## Proteome of cultured primary human brain microvascular endothelial cells [1-397 of 3971]

Primary human brain microvascular endothelial cells, the cells that line the brain's capillaries and form the core of the blood-brain barrier, were grown on collagen-coated flasks in endothelial growth medium. These are the untreated control cells from a study of the herbicide paraquat, and whole-cell lysates were analysed by data-independent acquisition mass spectrometry.

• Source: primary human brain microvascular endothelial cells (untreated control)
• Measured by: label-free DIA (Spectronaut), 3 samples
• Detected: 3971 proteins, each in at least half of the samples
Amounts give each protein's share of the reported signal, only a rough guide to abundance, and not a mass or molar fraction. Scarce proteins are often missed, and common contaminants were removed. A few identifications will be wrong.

| gene | protein name | amount (ppm) |
| --- | --- | --- |
| VIM | Vimentin | 53000 |
| ANXA2 | Annexin A2 | 25000 |
| TUBA1A | Tubulin alpha-1A chain | 22000 |
| EEF1A1 | Elongation factor 1-alpha 1 | 19000 |
| ACTG1 | Actin, cytoplasmic 2 | 17000 |
| GAPDH | Glyceraldehyde-3-phosphate dehydrogenase | 16000 |
| MYH9 | Myosin-9 | 15000 |
| HSP90AB1 | Heat shock protein HSP 90-beta | 13000 |
| HIST1H4A |  | 13000 |
| HSPA5 | Endoplasmic reticulum chaperone BiP | 12000 |
| HSPA8 | Heat shock cognate 71 kDa protein | 11000 |
| FLNB | Filamin-B | 11000 |
| TUBB4B | Tubulin beta-4B chain | 11000 |
| PKM | Pyruvate kinase PKM | 8400 |
| EEF2 | Elongation factor 2 | 8300 |
| HSPB1 | Heat shock protein beta-1 | 7900 |
| FLNA | Filamin-A | 7400 |
| AHNAK | Neuroblast differentiation-associated protein AHNAK | 7200 |
| HSP90B1 | Endoplasmin | 7000 |
| PLEC | Plectin | 7000 |
| ENO1 | Alpha-enolase | 6200 |
| HIST2H3A |  | 5900 |
| HIST2H2AC |  | 5900 |
| KRT7 | Keratin, type II cytoskeletal 7 | 5700 |
| LGALS1 | Galectin-1 | 5600 |
| LMNA | Prelamin-A/C | 5400 |
| HSPA1A/HSPA1B | Heat shock 70 kDa protein 1A | 5000 |
| TXNDC5 | Thioredoxin domain-containing protein 5 | 5000 |
| THBS1 | Thrombospondin-1 | 4900 |
| ANXA5 | Annexin A5 | 4800 |
| TGM2 | Protein-glutamine gamma-glutamyltransferase 2 | 4800 |
| PDIA3 | Protein disulfide-isomerase A3 | 4800 |
| ACTN1 | Alpha-actinin-1 | 4400 |
| ANXA1 | Annexin A1 | 4400 |
| VCP | Transitional endoplasmic reticulum ATPase | 4000 |
| HSP90AA1 | Heat shock protein HSP 90-alpha | 4000 |
| PRDX1 | Peroxiredoxin-1 | 3700 |
| P4HB | Protein disulfide-isomerase | 3700 |
| HSPD1 | 60 kDa heat shock protein, mitochondrial | 3600 |
| TLN1 | Talin-1 | 3600 |
| ALDOA | Fructose-bisphosphate aldolase A | 3500 |
| CALR | Calreticulin | 3400 |
| CLTC | Clathrin heavy chain 1 | 3300 |
| PFN1 | Profilin-1 | 3300 |
| S100A6 | Protein S100-A6 | 3200 |
| HNRNPK | Heterogeneous nuclear ribonucleoprotein K | 3200 |
| NCL | Nucleolin | 3000 |
| MSN | Moesin | 3000 |
| NES | Nestin | 3000 |
| DYNC1H1 | Cytoplasmic dynein 1 heavy chain 1 | 3000 |
| PPIB | Peptidyl-prolyl cis-trans isomerase B | 2900 |
| ATP5A1 |  | 2800 |
| ATP5B |  | 2800 |
| HNRNPA2B1 | Heterogeneous nuclear ribonucleoproteins A2/B1 | 2800 |
| MYL6 | Myosin light polypeptide 6 | 2700 |
| RPS3 | Small ribosomal subunit protein uS3 | 2700 |
| SERPINH1 | Serpin H1 | 2700 |
| YWHAB | 14-3-3 protein beta/alpha | 2500 |
| TKT | Transketolase | 2500 |
| PDIA6 | Protein disulfide-isomerase A6 | 2400 |
| RPSA | Small ribosomal subunit protein uS2 | 2400 |
| LDHA | L-lactate dehydrogenase A chain | 2400 |
| HIST1H2BK |  | 2300 |
| TPM2 | Tropomyosin beta chain | 2300 |
| RPLP2 | Large ribosomal subunit protein P2 | 2300 |
| FLNC | Filamin-C | 2300 |
| YWHAZ | 14-3-3 protein zeta/delta | 2300 |
| GANAB | Neutral alpha-glucosidase AB | 2300 |
| ANXA6 | Annexin A6 | 2300 |
| RACK1 | Small ribosomal subunit protein RACK1 | 2200 |
| FASN | Fatty acid synthase | 2200 |
| CKAP4 | Cytoskeleton-associated protein 4 | 2200 |
| PDIA4 | Protein disulfide-isomerase A4 | 2100 |
| CFL1 | Cofilin-1 | 2100 |
| TMSB4X | Thymosin beta-4 | 2100 |
| TRAP1 | Heat shock protein 75 kDa, mitochondrial | 2100 |
| NME2 | Nucleoside diphosphate kinase B | 2100 |
| HNRNPU | Heterogeneous nuclear ribonucleoprotein U | 2100 |
| EFTUD2 | 116 kDa U5 small nuclear ribonucleoprotein component | 2000 |
| CAVIN1 | Caveolae-associated protein 1 | 2000 |
| LDHB | L-lactate dehydrogenase B chain | 1900 |
| HNRNPA1 | Heterogeneous nuclear ribonucleoprotein A1 | 1900 |
| EIF4A1 | Eukaryotic initiation factor 4A-I | 1900 |
| RPL12 | Large ribosomal subunit protein uL11 | 1900 |
| RPS9 | Small ribosomal subunit protein uS4 | 1900 |
| TAGLN2 | Transgelin-2 | 1900 |
| MVP | Major vault protein | 1800 |
| TUBA4A | Tubulin alpha-4A chain | 1800 |
| RPN1 | Dolichyl-diphosphooligosaccharide--protein glycosyltransferase subunit 1 | 1800 |
| PPIA | Peptidyl-prolyl cis-trans isomerase A | 1700 |
| WDR1 | WD repeat-containing protein 1 | 1700 |
| TPM4 | Tropomyosin alpha-4 chain | 1700 |
| HNRNPC | Heterogeneous nuclear ribonucleoproteins C1/C2 | 1700 |
| TUBB1 | Tubulin beta-1 chain | 1700 |
| RDX | Radixin | 1700 |
| TPI1 | Triosephosphate isomerase | 1600 |
| RPS19 | Small ribosomal subunit protein eS19 | 1600 |
| MDH2 | Malate dehydrogenase, mitochondrial | 1600 |
| HSPA9 | Stress-70 protein, mitochondrial | 1600 |
| EEF1G | Elongation factor 1-gamma | 1600 |
| MYOF | Myoferlin | 1600 |
| SPTBN1 | Spectrin beta chain, non-erythrocytic 1 | 1600 |
| IQGAP1 | Ras GTPase-activating-like protein IQGAP1 | 1600 |
| FSCN1 | Fascin | 1600 |
| HSPG2 | Basement membrane-specific heparan sulfate proteoglycan core protein | 1600 |
| SPTAN1 | Spectrin alpha chain, non-erythrocytic 1 | 1600 |
| RPLP0 | Large ribosomal subunit protein uL10 | 1500 |
| TPM3 | Tropomyosin alpha-3 chain | 1500 |
| SLC25A5 | ADP/ATP translocase 2 | 1500 |
| GDI2 | Rab GDP dissociation inhibitor beta | 1500 |
| PGK1 | Phosphoglycerate kinase 1 | 1500 |
| MCAM | Cell surface glycoprotein MUC18 | 1500 |
| CCT3 | T-complex protein 1 subunit gamma | 1500 |
| UBA1 | Ubiquitin-like modifier-activating enzyme 1 | 1500 |
| PRDX6 | Peroxiredoxin-6 | 1500 |
| VCL | Vinculin | 1400 |
| PRKDC | DNA-dependent protein kinase catalytic subunit | 1400 |
| RPS18 | Small ribosomal subunit protein uS13 | 1400 |
| AKAP12 | A-kinase anchor protein 12 | 1400 |
| RPS16 | Small ribosomal subunit protein uS9 | 1400 |
| CCT8 | T-complex protein 1 subunit theta | 1400 |
| RPS13 | Small ribosomal subunit protein uS15 | 1400 |
| DDX5 | Probable ATP-dependent RNA helicase DDX5 | 1400 |
| MYL6B | Myosin light chain 6B | 1400 |
| CANX | Calnexin | 1400 |
| RPL30 | Large ribosomal subunit protein eL30 | 1300 |
| ZYX | Zyxin | 1300 |
| ACTN4 | Alpha-actinin-4 | 1300 |
| SND1 | Staphylococcal nuclease domain-containing protein 1 | 1300 |
| CTSB | Cathepsin B | 1300 |
| PGD | 6-phosphogluconate dehydrogenase, decarboxylating | 1300 |
| PGAM1 | Phosphoglycerate mutase 1 | 1200 |
| CLIC1 | Chloride intracellular channel protein 1 | 1200 |
| XRCC6 | X-ray repair cross-complementing protein 6 | 1200 |
| HYOU1 | Hypoxia up-regulated protein 1 | 1200 |
| RAN | GTP-binding nuclear protein Ran | 1200 |
| RPS14 | Small ribosomal subunit protein uS11 | 1200 |
| CAP1 | Adenylyl cyclase-associated protein 1 | 1200 |
| CALM1/CALM2/CALM3 | Calmodulin-1 | 1200 |
| CAPN2 | Calpain-2 catalytic subunit | 1100 |
| PLS3 | Plastin-3 | 1100 |
| TUFM | Elongation factor Tu, mitochondrial | 1100 |
| MYH10 | Myosin-10 | 1100 |
| NPM1 | Nucleophosmin | 1100 |
| PFKP | ATP-dependent 6-phosphofructokinase, platelet type | 1100 |
| RNH1 | Ribonuclease inhibitor | 1100 |
| PHB |  | 1100 |
| YWHAE | 14-3-3 protein epsilon | 1100 |
| RPL11 | Large ribosomal subunit protein uL5 | 1100 |
| RPS11 | Small ribosomal subunit protein uS17 | 1100 |
| TUBB6 | Tubulin beta-6 chain | 1100 |
| VAT1 | Synaptic vesicle membrane protein VAT-1 homolog | 1100 |
| TUBB3 | Tubulin beta-3 chain | 1100 |
| CCT2 | T-complex protein 1 subunit beta | 1000 |
| ENO3 | Beta-enolase | 1000 |
| RPS3A | Small ribosomal subunit protein eS1 | 1000 |
| PABPC1 | Polyadenylate-binding protein 1 | 1000 |
| ACLY | ATP-citrate synthase | 1000 |
| PCBP2 | Poly(rC)-binding protein 2 | 1000 |
| RTN4 | Reticulon-4 | 1000 |
| ACTR3 | Actin-related protein 3 | 1000 |
| RPL7A | Large ribosomal subunit protein eL8 | 1000 |
| TUBB | Tubulin beta chain | 990 |
| SRSF1 | Serine/arginine-rich splicing factor 1 | 990 |
| GSTP1 | Glutathione S-transferase P | 980 |
| HNRNPH1 | Heterogeneous nuclear ribonucleoprotein H | 980 |
| ITGB1 | Integrin beta-1 | 980 |
| RPS8 | Small ribosomal subunit protein eS8 | 970 |
| COPA | Coatomer subunit alpha | 970 |
| PDCD6IP | Programmed cell death 6-interacting protein | 960 |
| RAC1 | Ras-related C3 botulinum toxin substrate 1 | 960 |
| RPL27A | Large ribosomal subunit protein uL15 | 950 |
| DDX39A | ATP-dependent RNA helicase DDX39A | 940 |
| RPS4X | Small ribosomal subunit protein eS4, X isoform | 940 |
| RPL10A | Large ribosomal subunit protein uL1 | 930 |
| FKBP1A | Peptidyl-prolyl cis-trans isomerase FKBP1A | 920 |
| CCT4 | T-complex protein 1 subunit delta | 920 |
| DPYSL2 | Dihydropyrimidinase-related protein 2 | 920 |
| RPS10 | Small ribosomal subunit protein eS10 | 910 |
| RPL7 | Large ribosomal subunit protein uL30 | 890 |
| DHX9 | ATP-dependent RNA helicase A | 880 |
| GSTO1 | Glutathione S-transferase omega-1 | 880 |
| STIP1 | Stress-induced-phosphoprotein 1 | 870 |
| TCP1 | T-complex protein 1 subunit alpha | 870 |
| PARK7 | Parkinson disease protein 7 | 870 |
| MAP4 | Microtubule-associated protein 4 | 860 |
| PNP | Purine nucleoside phosphorylase | 850 |
| CTNNA1 | Catenin alpha-1 | 840 |
| XRCC5 | X-ray repair cross-complementing protein 5 | 840 |
| PEBP1 | Phosphatidylethanolamine-binding protein 1 | 840 |
| RPS7 | Small ribosomal subunit protein eS7 | 840 |
| CAV1 | Caveolin-1 | 810 |
| HADHA | Trifunctional enzyme subunit alpha, mitochondrial | 800 |
| ITGA5 | Integrin alpha-5 | 800 |
| RPS20 | Small ribosomal subunit protein uS10 | 800 |
| G6PD | Glucose-6-phosphate 1-dehydrogenase | 790 |
| HDLBP | Vigilin | 780 |
| MYO1C | Unconventional myosin-Ic | 780 |
| HNRNPM | Heterogeneous nuclear ribonucleoprotein M | 780 |
| PRDX2 | Peroxiredoxin-2 | 770 |
| CALU | Calumenin | 770 |
| YWHAG | 14-3-3 protein gamma | 770 |
| COPB2 | Coatomer subunit beta' | 760 |
| ANPEP | Aminopeptidase N | 760 |
| CCT7 | T-complex protein 1 subunit eta | 730 |
| RPL23 | Large ribosomal subunit protein uL14 | 730 |
| SRSF3 | Serine/arginine-rich splicing factor 3 | 730 |
| SFPQ | Splicing factor, proline- and glutamine-rich | 730 |
| CD59 | CD59 glycoprotein | 720 |
| HSPA4 | Heat shock 70 kDa protein 4 | 720 |
| RRBP1 | Ribosome-binding protein 1 | 720 |
| DDX3X | ATP-dependent RNA helicase DDX3X | 710 |
| CALD1 | Caldesmon | 710 |
| PHB2 | Prohibitin-2 | 710 |
| CAPNS1 | Calpain small subunit 1 | 710 |
| KHSRP | Far upstream element-binding protein 2 | 710 |
| RPS27A | Ubiquitin-ribosomal protein eS31 fusion protein | 700 |
| PRDX3 | Thioredoxin-dependent peroxide reductase, mitochondrial | 700 |
| RCN1 | Reticulocalbin-1 | 700 |
| MTHFD1 | C-1-tetrahydrofolate synthase, cytoplasmic | 690 |
| EIF3A | Eukaryotic translation initiation factor 3 subunit A | 690 |
| LRPPRC | Leucine-rich PPR motif-containing protein, mitochondrial | 690 |
| YWHAQ | 14-3-3 protein theta | 690 |
| ILF3 | Interleukin enhancer-binding factor 3 | 690 |
| MT2A | Metallothionein-2 | 680 |
| CCT6A | T-complex protein 1 subunit zeta | 680 |
| EIF5A | Eukaryotic translation initiation factor 5A-1 | 670 |
| ADSS |  | 670 |
| PCBP1 | Poly(rC)-binding protein 1 | 670 |
| RPL5 | Large ribosomal subunit protein uL18 | 670 |
| EHD2 | EH domain-containing protein 2 | 660 |
| RPN2 | Dolichyl-diphosphooligosaccharide--protein glycosyltransferase subunit 2 | 660 |
| HMGB1 | High mobility group protein B1 | 660 |
| FABP5 | Fatty acid-binding protein 5 | 660 |
| RPS5 | Small ribosomal subunit protein uS7 | 650 |
| TMSB10 | Thymosin beta-10 | 650 |
| IMPDH2 | Inosine-5'-monophosphate dehydrogenase 2 | 650 |
| RPS28 | Small ribosomal subunit protein eS28 | 650 |
| RPL4 | Large ribosomal subunit protein uL4 | 640 |
| RPS25 | Small ribosomal subunit protein eS25 | 630 |
| HSPH1 | Heat shock protein 105 kDa | 630 |
| CCT5 | T-complex protein 1 subunit epsilon | 630 |
| MACF1 |  | 630 |
| ATP1A1 | Sodium/potassium-transporting ATPase subunit alpha-1 | 610 |
| RHOC | Rho-related GTP-binding protein RhoC | 610 |
| CTTN | Src substrate cortactin | 610 |
| CAND1 | Cullin-associated NEDD8-dissociated protein 1 | 610 |
| KPNB1 | Importin subunit beta-1 | 600 |
| CAPZB | F-actin-capping protein subunit beta | 600 |
| TRIM28 | Transcription intermediary factor 1-beta | 600 |
| S100A11 | Protein S100-A11 | 600 |
| DDOST | Dolichyl-diphosphooligosaccharide--protein glycosyltransferase 48 kDa subunit | 600 |
| PSMD2 | 26S proteasome non-ATPase regulatory subunit 2 | 600 |
| SF3B3 | Splicing factor 3B subunit 3 | 600 |
| KCTD12 | BTB/POZ domain-containing protein KCTD12 | 600 |
| EPRS |  | 600 |
| GSN | Gelsolin | 590 |
| ARPC4 | Actin-related protein 2/3 complex subunit 4 | 590 |
| SH3BGRL3 | SH3 domain-binding glutamic acid-rich-like protein 3 | 590 |
| RPS2 | Small ribosomal subunit protein uS5 | 590 |
| HK1 | Hexokinase-1 | 590 |
| COPB1 | Coatomer subunit beta | 580 |
| HNRNPDL | Heterogeneous nuclear ribonucleoprotein D-like | 580 |
| ENG | Endoglin | 570 |
| HNRNPD | Heterogeneous nuclear ribonucleoprotein D0 | 570 |
| WARS |  | 570 |
| RPS12 | Small ribosomal subunit protein eS12 | 570 |
| RPL27 | Large ribosomal subunit protein eL27 | 570 |
| RPL13 | Large ribosomal subunit protein eL13 | 560 |
| EIF4G1 | Eukaryotic translation initiation factor 4 gamma 1 | 560 |
| HARS |  | 550 |
| EIF3CL/EIF3C | Eukaryotic translation initiation factor 3 subunit C-like protein | 550 |
| MDH1 | Malate dehydrogenase, cytoplasmic | 540 |
| GNAI2 | Guanine nucleotide-binding protein G(i) subunit alpha-2 | 540 |
| GARS |  | 530 |
| RAB7A | Ras-related protein Rab-7a | 530 |
| ARF3/ARF1 | ADP-ribosylation factor 3 | 530 |
| RAB11B | Ras-related protein Rab-11B | 530 |
| ILF2 | Interleukin enhancer-binding factor 2 | 530 |
| RPL38 | Large ribosomal subunit protein eL38 | 530 |
| CS | Citrate synthase, mitochondrial | 530 |
| MATR3 | Matrin-3 | 530 |
| PTBP1 | Polypyrimidine tract-binding protein 1 | 530 |
| PRDX5 | Peroxiredoxin-5, mitochondrial | 520 |
| SET | Protein SET | 520 |
| PRKCSH | Glucosidase 2 subunit beta | 520 |
| CFL2 | Cofilin-2 | 520 |
| ANP32A | Acidic leucine-rich nuclear phosphoprotein 32 family member A | 520 |
| NAP1L1 | Nucleosome assembly protein 1-like 1 | 510 |
| RARS |  | 500 |
| CAPN1 | Calpain-1 catalytic subunit | 500 |
| EIF6 | Eukaryotic translation initiation factor 6 | 500 |
| HADHB | Trifunctional enzyme subunit beta, mitochondrial | 500 |
| SEC31A | Protein transport protein Sec31A | 500 |
| DDB1 | DNA damage-binding protein 1 | 500 |
| KPNA2 | Importin subunit alpha-1 | 490 |
| TARS |  | 490 |
| RAB1A | Ras-related protein Rab-1A | 490 |
| TNPO1 | Transportin-1 | 480 |
| MAPRE1 | Microtubule-associated protein RP/EB family member 1 | 480 |
| SRRM2 | Serine/arginine repetitive matrix protein 2 | 480 |
| CTNND1 | Catenin delta-1 | 480 |
| EEF1D | Elongation factor 1-delta | 470 |
| EHD4 | EH domain-containing protein 4 | 470 |
| CAD | Multifunctional protein CAD | 470 |
| FAM213A |  | 470 |
| MYL12B/MYL12A | Myosin regulatory light chain 12B | 470 |
| CDC42 | Cell division control protein 42 homolog | 460 |
| MAP1B | Microtubule-associated protein 1B | 460 |
| COPG1 | Coatomer subunit gamma-1 | 460 |
| DBN1 | Drebrin | 460 |
| EIF3B | Eukaryotic translation initiation factor 3 subunit B | 460 |
| RPS26 | Small ribosomal subunit protein eS26 | 460 |
| ESYT1 | Extended synaptotagmin-1 | 460 |
| ATP5L |  | 450 |
| TALDO1 | Transaldolase | 450 |
| PSMA7 | Proteasome subunit alpha type-7 | 450 |
| LASP1 | LIM and SH3 domain protein 1 | 450 |
| PSMC2 | 26S proteasome regulatory subunit 7 | 450 |
| PRMT1 | Protein arginine N-methyltransferase 1 | 440 |
| TXNRD1 | Thioredoxin reductase 1, cytoplasmic | 440 |
| HNRNPA3 | Heterogeneous nuclear ribonucleoprotein A3 | 440 |
| ATIC | Bifunctional purine biosynthesis protein ATIC | 440 |
| LAP3 | Cytosol aminopeptidase | 440 |
| YARS |  | 440 |
| DCTN2 | Dynactin subunit 2 | 430 |
| PPP1CA | Serine/threonine-protein phosphatase PP1-alpha catalytic subunit | 430 |
| EIF3L | Eukaryotic translation initiation factor 3 subunit L | 430 |
| TRIM56 | E3 ubiquitin-protein ligase TRIM56 | 430 |
| STMN1 | Stathmin | 430 |
| PSMD11 | 26S proteasome non-ATPase regulatory subunit 11 | 430 |
| RBMX | RNA-binding motif protein, X chromosome | 430 |
| UCHL1 | Ubiquitin carboxyl-terminal hydrolase isozyme L1 | 430 |
| ATP2A2 | Sarcoplasmic/endoplasmic reticulum calcium ATPase 2 | 430 |
| HSPE1 | 10 kDa heat shock protein, mitochondrial | 430 |
| DDX1 | ATP-dependent RNA helicase DDX1 | 430 |
| MAT2A | S-adenosylmethionine synthase isoform type-2 | 420 |
| PSMA4 | Proteasome subunit alpha type-4 | 420 |
| SNRNP200 | U5 small nuclear ribonucleoprotein 200 kDa helicase | 420 |
| VDAC2 | Non-selective voltage-gated ion channel VDAC2 | 420 |
| ARCN1 | Coatomer subunit delta | 420 |
| IDH2 | Isocitrate dehydrogenase [NADP], mitochondrial | 420 |
| AHCY | Adenosylhomocysteinase | 420 |
| RUVBL2 | RuvB-like 2 | 420 |
| PSMD1 | 26S proteasome non-ATPase regulatory subunit 1 | 410 |
| PSMB1 | Proteasome subunit beta type-1 | 410 |
| DDX17 | Probable ATP-dependent RNA helicase DDX17 | 410 |
| PRPF19 | Pre-mRNA-processing factor 19 | 410 |
| PLIN3 | Perilipin-3 | 410 |
| SEC23A | Protein transport protein Sec23A | 410 |
| GLUD1 | Glutamate dehydrogenase 1, mitochondrial | 410 |
| HIST2H2BC |  | 410 |
| RPS15A | Small ribosomal subunit protein uS8 | 410 |
| CSE1L | Exportin-2 | 400 |
| NARS |  | 400 |
| ANXA4 | Annexin A4 | 400 |
| PA2G4 | Proliferation-associated protein 2G4 | 400 |
| RPS17 | Small ribosomal subunit protein eS17 | 400 |
| CRIP2 | Cysteine-rich protein 2 | 400 |
| QARS |  | 390 |
| CNDP2 | Cytosolic non-specific dipeptidase | 390 |
| PDLIM1 | PDZ and LIM domain protein 1 | 390 |
| GPI | Glucose-6-phosphate isomerase | 390 |
| SERPINB6 | Serpin B6 | 390 |
| UBE2N | Ubiquitin-conjugating enzyme E2 N | 390 |
| UQCRC1 | Cytochrome b-c1 complex subunit 1, mitochondrial | 390 |
| SARS |  | 390 |
| ARPC2 | Actin-related protein 2/3 complex subunit 2 | 380 |
| SNRPD2 | Small nuclear ribonucleoprotein Sm D2 | 380 |
| MARS |  | 380 |
| MARCKS | Myristoylated alanine-rich C-kinase substrate | 380 |
| VPS35 | Vacuolar protein sorting-associated protein 35 | 380 |
| RPL18A | Large ribosomal subunit protein eL20 | 380 |
| VDAC1 | Non-selective voltage-gated ion channel VDAC1 | 380 |
| RPL8 | Large ribosomal subunit protein uL2 | 380 |
| NACA |  | 380 |
| HNRNPR | Heterogeneous nuclear ribonucleoprotein R | 380 |
| AP1B1 | AP-1 complex subunit beta-1 | 380 |
| ANXA3 | Annexin A3 | 380 |
| GNB2 | Guanine nucleotide-binding protein G(I)/G(S)/G(T) subunit beta-2 | 380 |
| COL18A1 | Collagen alpha-1(XVIII) chain | 380 |
| ALDOC | Fructose-bisphosphate aldolase C | 380 |
| ACO2 | Aconitate hydratase, mitochondrial | 370 |
| USP5 | Ubiquitin carboxyl-terminal hydrolase 5 | 370 |
| PSMA6 | Proteasome subunit alpha type-6 | 370 |
| PLOD3 | Multifunctional procollagen lysine hydroxylase and glycosyltransferase LH3 | 370 |
| HIST1H1C |  | 370 |
| MYL9 | Myosin regulatory light polypeptide 9 | 370 |
| COLGALT1 | Procollagen galactosyltransferase 1 | 370 |
| PDLIM5 | PDZ and LIM domain protein 5 | 370 |
| BANF1 | Barrier-to-autointegration factor | 370 |
| IARS |  | 370 |
| NT5E | 5'-nucleotidase | 370 |
| RPL13A | Large ribosomal subunit protein uL13 | 370 |
| EEF1B2 | Elongation factor 1-beta | 370 |
| RPLP1 | Large ribosomal subunit protein P1 | 370 |
| RPL3 | Large ribosomal subunit protein uL3 | 360 |

Cytoskeletal proteins dominate the top of the list, led by vimentin, annexin A2 and tubulin, alongside glycolytic enzymes and chaperones such as HSP90, BiP and HSC70. Thrombospondin-1, galectin-1 and transglutaminase 2 are typical of cultured endothelial cells.